# At1g02990 – CWZF3/5/7 THD domain-containing protein in Arabidopsis thaliana [AT1G02990]

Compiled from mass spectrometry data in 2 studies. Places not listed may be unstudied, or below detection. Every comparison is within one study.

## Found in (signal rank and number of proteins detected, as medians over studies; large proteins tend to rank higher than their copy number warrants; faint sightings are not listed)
leaf [#1500 of 3100 (1 study)]
whole plant [#2500 of 3700 (1 study)]

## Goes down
leaves of 5-week-old Arabidopsis thaliana Col-0 plants; 8 h high light vs normal light: 1.6× (n=4)